**ZMO2009 DUF465 domain-containing protein, Zymomonas mobilis**

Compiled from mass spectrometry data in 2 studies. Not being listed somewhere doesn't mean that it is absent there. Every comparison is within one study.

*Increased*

* oxygen exposure for 15 min vs anaerobic time zero [Zymomonas mobilis ZM4 cultures in minimal glucose medium]: 3.4-fold (n=3)
* oxygen exposure for 30 min vs anaerobic time zero [Zymomonas mobilis ZM4 cultures in minimal glucose medium]: 3.6-fold (n=3)
* oxygen exposure for 60 min vs anaerobic time zero [Zymomonas mobilis ZM4 cultures in minimal glucose medium]: 4-fold (n=3)
* oxygen exposure for 120 min vs anaerobic time zero [Zymomonas mobilis ZM4 cultures in minimal glucose medium]: 2.3-fold (n=3)
* ammonium-limited shift to N2 fixation (1 h) vs ammonium-replete control at 1 h [anaerobic minimal-medium cultures of Zymomonas mobilis ZM4 grown on glucose]: 14-fold (n=2)
* ammonium-limited shift to N2 fixation (2 h) vs ammonium-replete control at 2 h [anaerobic minimal-medium cultures of Zymomonas mobilis ZM4 grown on glucose]: 55-fold (n=2)
* 6 h vs first sample during ammonium-limited shift to N2 fixation [anaerobic minimal-medium cultures of Zymomonas mobilis ZM4 grown on glucose]: 150-fold (n=3)